**Smarca4 SWI/SNF-related matrix-associated actin-dependent regulator of chromatin subfamily A member 4 in Rattus norvegicus**

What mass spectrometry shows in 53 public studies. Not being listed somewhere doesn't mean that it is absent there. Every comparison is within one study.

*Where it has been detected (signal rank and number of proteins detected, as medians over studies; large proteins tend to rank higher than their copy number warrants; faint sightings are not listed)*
• R28 cells	#270 of 4200 (1 study)
• heart primordium	#700 of 7200 (1 study)
• INS-1 832/13 cells	#510 of 3200 (1 study)
• thymus	#650 of 3800 (1 study)
• primitive heart tube	#930 of 7100 (1 study)
• INS-1E cells	#1000 of 6300 (2 studies, 790 to 1300)
• astrocytes	#830 of 3700 (1 study)
• heart ventricle	#730 of 2100 (1 study)
• INS-1 cells	#1200 of 5000 (1 study)
• cardiomyocytes	#1300 of 5500 (1 study)
• spleen	#1000 of 2600 (1 study)
• C6 cells	#760 of 1300 (1 study)
• NR8383 cells	#1300 of 3700 (2 studies, 920 to 1700)
• cortical neurons	#1300 of 3300 (2 studies, 1200 to 1400)
• oligodendrocyte precursor cells	#1300 of 3400 (1 study)
• NR8383 macrophages	#870 of 1300 (1 study)
• kidney tubules	#1900 of 5900 (1 study)
• lung	#1800 of 5100 (3 studies, 1400 to 2300)
• submandibular gland	#1800 of 4700 (1 study)
• kidney	#2100 of 6200 (4 studies, 1600 to 4200)
• lateral septum	#1700 of 3800 (1 study)
• RCS cells	#1600 of 3400 (1 study)
• Sertoli cells	#1900 of 4400 (1 study)
• atrial cardiomyocytes	#2000 of 4400 (1 study)
• prostate	#1900 of 3900 (1 study)
• hippocampus	#2600 of 6800 (4 studies, 1700 to 4100)
• cultured neuronal cells	#2500 of 6300 (1 study)
• PC12 cells	#2000 of 3700 (2 studies, 1900 to 2100)
• neurointermediate lobe of pituitary	#2800 of 7400 (2 studies, 1500 to 4100)
• bone marrow mesenchymal stromal cells	#2900 of 7300 (1 study)
• testis	#2000 of 2900 (3 studies, 1600 to 2200)
• cerebellum molecular layer	#2600 of 5100 (1 study)
• spermatocytes	#2400 of 4300 (1 study)
• skeletal muscle	#2200 of 3400 (1 study)
• heart left ventricle	#2400 of 3900 (1 study)
• glomerulus	#3000 of 6200 (1 study)
• cerebral cortex	#2500 of 3900 (1 study)
• right atrium	#3100 of 5700 (1 study)
• spinal cord	#3200 of 6000 (2 studies, 2500 to 3800)
• spermatids	#2700 of 4200 (1 study)
• left atrium	#3200 of 5600 (1 study)
• trigeminal ganglion	#3000 of 4800 (1 study)
• cerebellar white matter	#3200 of 4900 (1 study)
• right ventricle	#3300 of 5300 (1 study)
• heart	#3700 of 6500 (2 studies, 3100 to 4200)
• frontal cortex	#3700 of 5800 (2 studies, 3100 to 4400)
• left ventricle	#3700 of 5400 (1 study)

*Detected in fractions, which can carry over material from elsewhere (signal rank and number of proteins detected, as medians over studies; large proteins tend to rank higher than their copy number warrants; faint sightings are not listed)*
• cultured neuronal cells, culture medium	#140 of 2900 (1 study)
• INS-1E cells, nucleus	#380 of 9300 (1 study)
• forebrain, nucleus	#250 of 850 (1 study)
• INS-1E cells, membranes	#990 of 9300 (1 study)
• L6 myoblasts, membranes	#1100 of 6200 (1 study)

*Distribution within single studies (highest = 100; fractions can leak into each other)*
• fractions of INS-1E cells: nucleus 100, membranes 20, whole 15, cytoplasm 2

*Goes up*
• doxorubicin vs saline, in hearts of young Sprague-Dawley rats, males and females pooled: quantified only in doxorubicin (n=6)

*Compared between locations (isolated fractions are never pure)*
• defect callus with scaffold vs contralateral bone, diabetic rats, 21 days, in femoral bone tissue of rats: 1.3-fold lower (n=4)
• cytoplasm vs total lysate, in Rattus norvegicus INS-1E cells: 10-fold lower (n=3)
• nucleus vs total lysate, in Rattus norvegicus INS-1E cells: 6.1-fold higher (n=3)